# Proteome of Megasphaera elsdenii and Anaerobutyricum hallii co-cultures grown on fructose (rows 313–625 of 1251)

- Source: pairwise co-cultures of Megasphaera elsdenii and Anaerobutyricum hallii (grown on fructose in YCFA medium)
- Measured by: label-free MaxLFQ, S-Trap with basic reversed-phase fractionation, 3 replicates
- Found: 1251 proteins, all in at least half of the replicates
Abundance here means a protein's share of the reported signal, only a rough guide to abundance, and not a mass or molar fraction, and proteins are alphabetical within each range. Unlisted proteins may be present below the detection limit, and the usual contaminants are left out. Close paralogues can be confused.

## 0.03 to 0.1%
id	protein	matched species
AVO73486.1	hypothetical protein C6362_00120	Megasphaera elsdenii
AVO73585.1	ribonuclease R	Megasphaera elsdenii
AVO73602.1	type III-A CRISPR-associated RAMP protein Csm3	Megasphaera elsdenii
AVO73621.1	alpha-hydroxy-acid oxidizing enzyme	Megasphaera elsdenii
AVO73686.1	amino acid permease	Megasphaera elsdenii
AVO73758.1	oxaloacetate decarboxylase	Megasphaera elsdenii
AVO73764.1	3-oxoacyl-[acyl-carrier-protein] reductase	Megasphaera elsdenii
AVO73803.1	hypothetical protein C6362_01910	Megasphaera elsdenii
AVO73804.1	hypothetical protein C6362_01915	Megasphaera elsdenii
AVO73812.1	energy-coupling factor transporter ATPase	Megasphaera elsdenii
AVO73832.1	bifunctional 3,4-dihydroxy-2-butanone-4-phosphate synthase/GTP cyclohydrolase II	Megasphaera elsdenii
AVO73852.1	polyamine aminopropyltransferase	Megasphaera elsdenii
AVO73883.1	UDP-glucose 4-epimerase GalE	Megasphaera elsdenii
AVO73887.1	amino acid ABC transporter substrate-binding protein	Megasphaera elsdenii
AVO73908.1	tRNA (guanosine(46)-N7)-methyltransferase TrmB	Megasphaera elsdenii
AVO73950.1	bifunctional UDP-N-acetylglucosamine diphosphorylase/glucosamine-1-phosphate N-acetyltransferase GlmU	Megasphaera elsdenii
AVO73971.1	L-serine ammonia-lyase, iron-sulfur-dependent, subunit beta	Megasphaera elsdenii
AVO74056.1	protein-N(pi)-phosphohistidine--sugar phosphotransferase	Megasphaera elsdenii
AVO74069.1	pyridoxamine kinase	Megasphaera elsdenii
AVO74154.1	hydratase	Megasphaera elsdenii
AVO74167.1	50S ribosomal protein L34	Megasphaera elsdenii
AVO74232.1	30S ribosomal protein S6	Megasphaera elsdenii
AVO74234.1	30S ribosomal protein S18	Megasphaera elsdenii
AVO74251.1	hypothetical protein C6362_04445	Megasphaera elsdenii
AVO74291.1	peptidylprolyl isomerase	Megasphaera elsdenii
AVO74298.1	cysteine synthase A	Megasphaera elsdenii
AVO74311.1	FAD-binding oxidoreductase	Megasphaera elsdenii
AVO74321.1	LarC family nickel insertion protein	Megasphaera elsdenii
AVO74352.1	NYN domain-containing protein	Megasphaera elsdenii
AVO74367.1	FAD-binding oxidoreductase	Megasphaera elsdenii
AVO74368.1	hypothetical protein C6362_05135	Megasphaera elsdenii
AVO74380.1	hypothetical protein C6362_05210	Megasphaera elsdenii
AVO74403.1	iron hydrogenase	Megasphaera elsdenii
AVO74415.1	30S ribosomal protein S12	Megasphaera elsdenii
AVO74422.1	50S ribosomal protein L3	Megasphaera elsdenii
AVO74437.1	50S ribosomal protein L6	Megasphaera elsdenii
AVO74488.1	aspartate carbamoyltransferase catalytic subunit	Megasphaera elsdenii
AVO74517.1	PTS mannitol transporter subunit IICBA	Megasphaera elsdenii
AVO74533.1	4Fe-4S dicluster domain-containing protein	Megasphaera elsdenii
AVO74561.1	UDP-3-O-(3-hydroxymyristoyl)glucosamine N-acyltransferase	Megasphaera elsdenii
AVO74586.1	pantetheine-phosphate adenylyltransferase	Megasphaera elsdenii
AVO74629.1	MogA/MoaB family molybdenum cofactor biosynthesis protein	Megasphaera elsdenii
AVO74649.1	aspartate-semialdehyde dehydrogenase	Megasphaera elsdenii
AVO74660.1	translation initiation factor IF-3	Megasphaera elsdenii
AVO74803.1	phenylalanine--tRNA ligase subunit alpha	Megasphaera elsdenii
AVO74808.1	endopeptidase La	Megasphaera elsdenii
AVO74837.1	S-layer homology domain-containing protein	Megasphaera elsdenii
AVO74868.1	preprotein translocase subunit YajC	Megasphaera elsdenii
AVO74976.1	signal recognition particle-docking protein FtsY	Megasphaera elsdenii
AVO75030.1	ribosome silencing factor	Megasphaera elsdenii
AVO75039.1	molecular chaperone HtpG	Megasphaera elsdenii
AVO75057.1	histidine--tRNA ligase	Megasphaera elsdenii
AVO75094.1	ATP-dependent chaperone ClpB	Megasphaera elsdenii
AVO75117.1	glycogen/starch/alpha-glucan phosphorylase	Megasphaera elsdenii
AVO75178.1	GatB/YqeY domain-containing protein	Megasphaera elsdenii
AVO75183.1	ACT domain-containing protein	Megasphaera elsdenii
AVO75200.1	50S ribosomal protein L19	Megasphaera elsdenii
AVO75220.1	amino acid ABC transporter ATP-binding protein	Megasphaera elsdenii
AVO75331.1	ribulose-phosphate 3-epimerase	Megasphaera elsdenii
AVO75341.1	glycosyltransferase family 8 protein	Megasphaera elsdenii
AVO75374.1	anaerobic sulfite reductase subunit B	Megasphaera elsdenii
AVO75440.1	amidophosphoribosyltransferase	Megasphaera elsdenii
AVO75441.1	5-(carboxyamino)imidazole ribonucleotide mutase	Megasphaera elsdenii
AVO75469.1	phosphoribosylaminoimidazolesuccinocarboxamide synthase	Megasphaera elsdenii
AVO75479.1	threonine synthase	Megasphaera elsdenii
CCC72292.1	oxidoreductase	Megasphaera elsdenii
CCC72729.1	putative OxaA-like protein	Megasphaera elsdenii
CCC74279.1	putative uncharacterized protein	Megasphaera elsdenii
WP_014015667.1	NAD(P)-dependent oxidoreductase	Megasphaera elsdenii
WP_014016681.1	amidohydrolase	Megasphaera elsdenii
WP_014017159.1	aminotransferase class I/II-fold pyridoxal phosphate-dependent enzyme	Megasphaera elsdenii
WP_021907074.1	BMC domain-containing protein	Anaerobutyricum hallii
WP_021907829.1	50S ribosomal protein L2	Anaerobutyricum hallii
WP_071821844.1	NCS2 family permease, partial	Megasphaera elsdenii
WP_096238934.1	cytidylate kinase-like family protein	Anaerobutyricum hallii
WP_096239089.1	ABC transporter ATP-binding protein	Anaerobutyricum hallii
WP_096241115.1	DNA-directed RNA polymerase subunit alpha	Anaerobutyricum hallii
WP_096241122.1	NAD(P)/FAD-dependent oxidoreductase	Anaerobutyricum hallii
WP_096241215.1	transketolase family protein	Anaerobutyricum hallii
WP_096241399.1	6,7-dimethyl-8-ribityllumazine synthase	Anaerobutyricum hallii

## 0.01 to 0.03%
gene or accession	protein	organism
AVO73483.1	UDP-N-acetylmuramate dehydrogenase	Megasphaera elsdenii
AVO73508.1	heavy metal translocating P-type ATPase	Megasphaera elsdenii
AVO73509.1	hypothetical protein C6362_00250	Megasphaera elsdenii
AVO73514.1	histidine triad nucleotide-binding protein	Megasphaera elsdenii
AVO73525.1	carbohydrate kinase	Megasphaera elsdenii
AVO73534.1	M18 family aminopeptidase	Megasphaera elsdenii
AVO73559.1	PLP-dependent aminotransferase family protein	Megasphaera elsdenii
AVO73567.1	transcription termination/antitermination protein NusA	Megasphaera elsdenii
AVO73603.1	type III-A CRISPR-associated protein Csm2	Megasphaera elsdenii
AVO73614.1	ATP-dependent Clp protease ATP-binding subunit	Megasphaera elsdenii
AVO73615.1	ATP--guanido phosphotransferase	Megasphaera elsdenii
AVO73616.1	DNA helicase UvrB	Megasphaera elsdenii
AVO73617.1	CtsR family transcriptional regulator	Megasphaera elsdenii
AVO73620.1	DUF535 domain-containing protein	Megasphaera elsdenii
AVO73644.1	peptidase C1	Megasphaera elsdenii
AVO73645.1	peptidase T	Megasphaera elsdenii
AVO73683.1	CBS domain-containing protein	Megasphaera elsdenii
AVO73692.1	tRNA (adenosine(37)-N6)-threonylcarbamoyltransferase complex transferase subunit TsaD	Megasphaera elsdenii
AVO73694.1	tRNA (adenosine(37)-N6)-threonylcarbamoyltransferase complex dimerization subunit type 1 TsaB	Megasphaera elsdenii
AVO73726.1	penicillin-binding protein 1A	Megasphaera elsdenii
AVO73727.1	CoA transferase subunit B	Megasphaera elsdenii
AVO73728.1	CoA transferase subunit A	Megasphaera elsdenii
AVO73731.1	putative hydroxymethylpyrimidine transporter CytX	Megasphaera elsdenii
AVO73735.1	flavodoxin	Megasphaera elsdenii
AVO73766.1	ketoacyl-ACP synthase III	Megasphaera elsdenii
AVO73774.1	LPS export ABC transporter ATP-binding protein	Megasphaera elsdenii
AVO73776.1	lipid A biosynthesis acyltransferase	Megasphaera elsdenii
AVO73779.1	3-deoxy-manno-octulosonate cytidylyltransferase	Megasphaera elsdenii
AVO73782.1	lipid A export permease/ATP-binding protein MsbA	Megasphaera elsdenii
AVO73785.1	acyl-ACP--UDP-N-acetylglucosamine O-acyltransferase	Megasphaera elsdenii
AVO73787.1	UDP-3-O-[3-hydroxymyristoyl] N-acetylglucosamine deacetylase	Megasphaera elsdenii
AVO73788.1	argininosuccinate lyase	Megasphaera elsdenii
AVO73791.1	flavodoxin	Megasphaera elsdenii
AVO73826.1	hypoxanthine phosphoribosyltransferase	Megasphaera elsdenii
AVO73845.1	arginine--tRNA ligase	Megasphaera elsdenii
AVO73847.1	hypothetical protein C6362_02145	Megasphaera elsdenii
AVO73855.1	aldehyde oxidase	Megasphaera elsdenii
AVO73857.1	carbon monoxide dehydrogenase	Megasphaera elsdenii
AVO73862.1	TatD family deoxyribonuclease	Megasphaera elsdenii
AVO73871.1	RNase adapter RapZ	Megasphaera elsdenii
AVO73877.1	YggS family pyridoxal phosphate-dependent enzyme	Megasphaera elsdenii
AVO73890.1	hypothetical protein C6362_02400	Megasphaera elsdenii
AVO73917.1	ATP phosphoribosyltransferase	Megasphaera elsdenii
AVO73918.1	ATP phosphoribosyltransferase regulatory subunit	Megasphaera elsdenii
AVO73926.1	hypothetical protein C6362_02595	Megasphaera elsdenii
AVO73927.1	Appr-1-p processing protein	Megasphaera elsdenii
AVO73932.1	nickel-dependent lactate racemase	Megasphaera elsdenii
AVO73934.1	dicarboxylate/amino acid:cation symporter	Megasphaera elsdenii
AVO73944.1	hypothetical protein C6362_02715	Megasphaera elsdenii
AVO73952.1	amidohydrolase	Megasphaera elsdenii
AVO73959.1	shikimate kinase	Megasphaera elsdenii
AVO73975.1	ADP-ribosylglycohydrolase family protein	Megasphaera elsdenii
AVO73997.1	hypothetical protein C6362_03020	Megasphaera elsdenii
AVO74012.1	iron-containing alcohol dehydrogenase	Megasphaera elsdenii
AVO74040.1	N-acetylglucosamine-6-phosphate deacetylase	Megasphaera elsdenii
AVO74050.1	hypothetical protein C6362_03295	Megasphaera elsdenii
AVO74054.1	HAD family phosphatase	Megasphaera elsdenii
AVO74055.1	alpha-glucosidase	Megasphaera elsdenii
AVO74064.1	stage 0 sporulation family protein	Megasphaera elsdenii
AVO74110.1	[FeFe] hydrogenase H-cluster maturation GTPase HydF	Megasphaera elsdenii
AVO74111.1	nitrogen fixation protein NifH	Megasphaera elsdenii
AVO74112.1	hypothetical protein C6362_03705	Megasphaera elsdenii
AVO74115.1	hydrogenase formation protein HypD	Megasphaera elsdenii
AVO74119.1	oxidoreductase	Megasphaera elsdenii
AVO74120.1	nitrogen fixation protein NifH	Megasphaera elsdenii
AVO74127.1	crotonase	Megasphaera elsdenii
AVO74128.1	hypothetical protein C6362_03800	Megasphaera elsdenii
AVO74142.1	YbaB/EbfC family nucleoid-associated protein	Megasphaera elsdenii
AVO74155.1	citrate synthase	Megasphaera elsdenii
AVO74161.1	DNA topoisomerase (ATP-hydrolyzing) subunit B	Megasphaera elsdenii
AVO74165.1	DNA polymerase III subunit beta	Megasphaera elsdenii
AVO74171.1	protein jag	Megasphaera elsdenii
AVO74172.1	tRNA uridine-5-carboxymethylaminomethyl(34) synthesis GTPase MnmE	Megasphaera elsdenii
AVO74173.1	tRNA uridine-5-carboxymethylaminomethyl(34) synthesis enzyme MnmG	Megasphaera elsdenii
AVO74195.1	copper-translocating P-type ATPase	Megasphaera elsdenii
AVO74198.1	sporulation protein	Megasphaera elsdenii
AVO74202.1	hypothetical protein C6362_04190	Megasphaera elsdenii
AVO74230.1	xanthine phosphoribosyltransferase	Megasphaera elsdenii
AVO74275.1	molybdopterin-binding protein	Megasphaera elsdenii
AVO74278.1	molybdenum cofactor biosynthesis protein	Megasphaera elsdenii
AVO74308.1	DUF445 domain-containing protein	Megasphaera elsdenii
AVO74309.1	DUF445 domain-containing protein	Megasphaera elsdenii
AVO74316.1	carbon starvation protein A	Megasphaera elsdenii
AVO74318.1	carbon starvation protein A	Megasphaera elsdenii
AVO74326.1	NAD(P)/FAD-dependent oxidoreductase	Megasphaera elsdenii
AVO74345.1	LacI family transcriptional regulator	Megasphaera elsdenii
AVO74358.1	carbonic anhydrase	Megasphaera elsdenii
AVO74379.1	bifunctional hydroxymethylpyrimidine kinase/phosphomethylpyrimidine kinase	Megasphaera elsdenii
AVO74421.1	30S ribosomal protein S10	Megasphaera elsdenii
AVO74427.1	50S ribosomal protein L22	Megasphaera elsdenii
AVO74431.1	30S ribosomal protein S17	Megasphaera elsdenii
AVO74444.1	type I methionyl aminopeptidase	Megasphaera elsdenii
AVO74446.1	translation initiation factor IF-1	Megasphaera elsdenii
AVO74458.1	chain-length determining protein	Megasphaera elsdenii
AVO74459.1	capsular biosynthesis protein	Megasphaera elsdenii
AVO74484.1	orotidine-5'-phosphate decarboxylase	Megasphaera elsdenii
AVO74498.1	ornithine decarboxylase	Megasphaera elsdenii
AVO74515.1	L-sorbose 1-phosphate reductase	Megasphaera elsdenii
AVO74538.1	dihydroxyacetone kinase subunit L	Megasphaera elsdenii
AVO74541.1	adenosylcobalamin-dependent ribonucleoside-diphosphate reductase	Megasphaera elsdenii
AVO74543.1	phosphoglycerate dehydrogenase	Megasphaera elsdenii
AVO74547.1	UDP-N-acetylglucosamine 1-carboxyvinyltransferase	Megasphaera elsdenii
AVO74564.1	toxic anion resistance protein	Megasphaera elsdenii
AVO74571.1	30S ribosomal protein S12 methylthiotransferase RimO	Megasphaera elsdenii
AVO74578.1	rRNA pseudouridine synthase	Megasphaera elsdenii
AVO74580.1	(d)CMP kinase	Megasphaera elsdenii
AVO74593.1	ACT domain-containing protein	Megasphaera elsdenii
AVO74594.1	homoserine dehydrogenase	Megasphaera elsdenii
AVO74595.1	homoserine kinase	Megasphaera elsdenii
AVO74597.1	valine--tRNA ligase	Megasphaera elsdenii
AVO74603.1	3-deoxy-7-phosphoheptulonate synthase	Megasphaera elsdenii
AVO74650.1	4-hydroxy-tetrahydrodipicolinate synthase	Megasphaera elsdenii
AVO74651.1	hypothetical protein C6362_06760	Megasphaera elsdenii
AVO74652.1	ATP-dependent helicase	Megasphaera elsdenii
AVO74662.1	50S ribosomal protein L20	Megasphaera elsdenii
AVO74666.1	PDZ domain-containing protein	Megasphaera elsdenii
AVO74671.1	signal recognition particle protein	Megasphaera elsdenii
AVO74674.1	16S rRNA processing protein RimM	Megasphaera elsdenii
AVO74695.1	DUF4041 domain-containing protein	Megasphaera elsdenii
AVO74756.1	acetolactate synthase large subunit	Megasphaera elsdenii
AVO74768.1	DNA-binding response regulator	Megasphaera elsdenii
AVO74787.1	UDP-N-acetylmuramoyl-L-alanine--D-glutamate ligase	Megasphaera elsdenii
AVO74790.1	D-alanine--D-alanine ligase	Megasphaera elsdenii
AVO74793.1	transcriptional repressor NrdR	Megasphaera elsdenii
AVO74825.1	tryptophan--tRNA ligase	Megasphaera elsdenii
AVO74839.1	hypothetical protein C6362_07780	Megasphaera elsdenii
AVO74845.1	nucleoside kinase	Megasphaera elsdenii
AVO74870.1	protein translocase subunit SecF	Megasphaera elsdenii
AVO74871.1	sulfurtransferase-like selenium metabolism protein YedF	Megasphaera elsdenii
AVO74885.1	nickel-dependent lactate racemase	Megasphaera elsdenii
AVO74905.1	50S ribosomal protein L31	Megasphaera elsdenii
AVO74916.1	50S ribosomal protein L13	Megasphaera elsdenii
AVO74917.1	30S ribosomal protein S9	Megasphaera elsdenii
AVO74918.1	alcohol dehydrogenase	Megasphaera elsdenii
AVO74920.1	endonuclease MutS2	Megasphaera elsdenii
AVO74939.1	aldehyde dehydrogenase family protein	Megasphaera elsdenii
AVO74940.1	NADP-dependent malic enzyme	Megasphaera elsdenii
AVO74941.1	glycerophosphodiester phosphodiesterase	Megasphaera elsdenii
AVO74955.1	hypothetical protein C6362_08460	Megasphaera elsdenii
AVO74957.1	thioether cross-link-forming SCIFF peptide maturase	Megasphaera elsdenii
AVO74987.1		Megasphaera elsdenii
AVO74998.1	Nif3-like dinuclear metal center hexameric protein	Megasphaera elsdenii
AVO75003.1	bifunctional ADP-dependent NAD(P)H-hydrate dehydratase/NAD(P)H-hydrate epimerase	Megasphaera elsdenii
AVO75004.1	MBL fold metallo-hydrolase	Megasphaera elsdenii
AVO75014.1	sodium/proline symporter PutP	Megasphaera elsdenii
AVO75023.1		Megasphaera elsdenii
AVO75025.1	glutamate 5-kinase	Megasphaera elsdenii
AVO75026.1	glutamate-5-semialdehyde dehydrogenase	Megasphaera elsdenii
AVO75051.1	bifunctional (p)ppGpp synthetase/guanosine-3',5'-bis(diphosphate) 3'-pyrophosphohydrolase	Megasphaera elsdenii
AVO75053.1	MBL fold metallo-hydrolase	Megasphaera elsdenii
AVO75055.1	transcriptional repressor	Megasphaera elsdenii
AVO75062.1	dihydrolipoamide dehydrogenase	Megasphaera elsdenii
AVO75068.1	thymidine phosphorylase	Megasphaera elsdenii
AVO75105.1	dCTP deaminase	Megasphaera elsdenii
AVO75106.1	peptidase S58 family protein	Megasphaera elsdenii
AVO75108.1	UTP--glucose-1-phosphate uridylyltransferase	Megasphaera elsdenii
AVO75118.1	1,4-alpha-glucan branching protein GlgB	Megasphaera elsdenii
AVO75119.1	glycogen synthase GlgA	Megasphaera elsdenii
AVO75180.1	hypothetical protein C6362_09650	Megasphaera elsdenii
AVO75199.1	hypothetical protein C6362_09745	Megasphaera elsdenii
AVO75207.1	dTDP-glucose 4,6-dehydratase	Megasphaera elsdenii
AVO75210.1	dTDP-4-dehydrorhamnose reductase	Megasphaera elsdenii
AVO75219.1	amino acid ABC transporter permease	Megasphaera elsdenii
AVO75221.1	glutamate-1-semialdehyde-2,1-aminomutase	Megasphaera elsdenii
AVO75223.1	porphobilinogen synthase	Megasphaera elsdenii
AVO75229.1	phosphogluconate dehydrogenase (NADP(+)-dependent, decarboxylating)	Megasphaera elsdenii
AVO75230.1	gluconate permease	Megasphaera elsdenii
AVO75232.1	dihydroorotate dehydrogenase electron transfer subunit	Megasphaera elsdenii
AVO75233.1	dihydroorotate dehydrogenase	Megasphaera elsdenii
AVO75235.1	methionine ABC transporter ATP-binding protein	Megasphaera elsdenii
AVO75241.1	RNA polymerase sigma factor RpoD	Megasphaera elsdenii
AVO75258.1	zinc metalloprotease HtpX	Megasphaera elsdenii
AVO75266.1	NADP-specific glutamate dehydrogenase	Megasphaera elsdenii
AVO75291.1	flavodoxin-dependent (E)-4-hydroxy-3-methylbut-2-enyl-diphosphate synthase	Megasphaera elsdenii
AVO75313.1	type I-F CRISPR-associated protein Csy3	Megasphaera elsdenii
AVO75321.1	hypothetical protein C6362_10405	Megasphaera elsdenii
AVO75324.1	peptide deformylase	Megasphaera elsdenii
AVO75325.1	methionyl-tRNA formyltransferase	Megasphaera elsdenii
AVO75326.1	16S rRNA (cytosine(967)-C(5))-methyltransferase RsmB	Megasphaera elsdenii
AVO75327.1	23S rRNA (adenine(2503)-C(2))-methyltransferase RlmN	Megasphaera elsdenii
AVO75328.1	Stp1/IreP family PP2C-type Ser/Thr phosphatase	Megasphaera elsdenii
AVO75329.1	Stk1 family PASTA domain-containing Ser/Thr kinase	Megasphaera elsdenii
AVO75333.1	riboflavin synthase	Megasphaera elsdenii
AVO75345.1	Hsp33 family molecular chaperone HslO	Megasphaera elsdenii
AVO75378.1	transcriptional repressor LexA	Megasphaera elsdenii
AVO75387.1	cyclase family protein	Megasphaera elsdenii
AVO75425.1	hypothetical protein C6362_10990	Megasphaera elsdenii
AVO75434.1	class II fumarate hydratase	Megasphaera elsdenii
AVO75436.1	phosphoribosylamine--glycine ligase	Megasphaera elsdenii
AVO75462.1	amino acid permease	Megasphaera elsdenii
AVO75476.1	oxidoreductase	Megasphaera elsdenii
AVO75480.1	exopolyphosphatase	Megasphaera elsdenii
AVO75523.1	rod shape-determining protein	Megasphaera elsdenii
AVO75529.1	class I SAM-dependent rRNA methyltransferase	Megasphaera elsdenii
AVO75539.1	16S rRNA (adenine(1518)-N(6)/adenine(1519)-N(6))-dimethyltransferase RsmA	Megasphaera elsdenii
AVO75552.1	N-acetylmuramoyl-L-alanine amidase	Megasphaera elsdenii
AVO75569.1	GntR family transcriptional regulator	Megasphaera elsdenii
AVO75615.1	UDP-N-acetylmuramoyl-L-alanyl-D-glutamate--2,6-diaminopimelate ligase	Megasphaera elsdenii
AVO75618.1	protein translocase subunit SecD	Megasphaera elsdenii
CCC72309.1	putative arabinose 5-phosphate isomerase	Megasphaera elsdenii
CCC73131.1	cell shape determining protein	Megasphaera elsdenii
CCC73174.1	RNA methyltransferase	Megasphaera elsdenii
CCC74056.1	phosphoglucomutase/phosphomannomutase family protein	Megasphaera elsdenii
CCC74195.1	peptidase	Megasphaera elsdenii
CCC74295.1	peptide chain release factor 2	Megasphaera elsdenii
WP_005344640.1	30S ribosomal protein S9	Anaerobutyricum hallii
WP_005347536.1	30S ribosomal protein S17	Anaerobutyricum hallii
WP_005349454.1	glucose-1-phosphate adenylyltransferase	Anaerobutyricum hallii
WP_014015032.1	HAD family hydrolase	Megasphaera elsdenii
WP_014015345.1	AAA family ATPase	Megasphaera elsdenii
WP_014015659.1	NADH:flavin oxidoreductase	Megasphaera elsdenii
WP_014015942.1	methyltransferase domain-containing protein	Megasphaera elsdenii
WP_014016325.1	TRAM domain-containing protein	Megasphaera elsdenii
WP_014016474.1	methylenetetrahydrofolate--tRNA-(uracil(54)-C(5))-methyltransferase (FADH(2)-oxidizing) TrmFO	Megasphaera elsdenii
WP_014016692.1	glycosyltransferase	Megasphaera elsdenii
WP_014017014.1	hypothetical protein	Megasphaera elsdenii
WP_021907073.1	NADH dehydrogenase	Anaerobutyricum hallii
WP_021907780.1	glucose-6-phosphate isomerase	Anaerobutyricum hallii
WP_021908208.1	4Fe-4S dicluster domain-containing protein	Anaerobutyricum hallii
WP_022170698.1	ribose-phosphate pyrophosphokinase	Anaerobutyricum hallii
WP_096238955.1	butyryl-CoA:acetate CoA-transferase	Anaerobutyricum hallii
WP_096239080.1	proline--tRNA ligase	Anaerobutyricum hallii
WP_096239081.1	phospho-sugar mutase	Anaerobutyricum hallii
WP_096239362.1	trigger factor	Anaerobutyricum hallii
WP_096239467.1	NADP-specific glutamate dehydrogenase	Anaerobutyricum hallii
WP_096239531.1	PTS mannose/fructose/sorbose transporter family subunit IID	Anaerobutyricum hallii
WP_096239564.1	elongation factor G	Anaerobutyricum hallii
WP_096239890.1	electron transport complex subunit RsxC	Anaerobutyricum hallii
WP_096240487.1	NADPH-dependent glutamate synthase	Anaerobutyricum hallii
WP_096240742.1	phosphoenolpyruvate--protein phosphotransferase	Anaerobutyricum hallii
WP_096241194.1	pyruvate kinase	Anaerobutyricum hallii
WP_096241299.1	BMC domain-containing protein	Anaerobutyricum hallii
WP_096241377.1	glucose-1-phosphate adenylyltransferase subunit GlgD	Anaerobutyricum hallii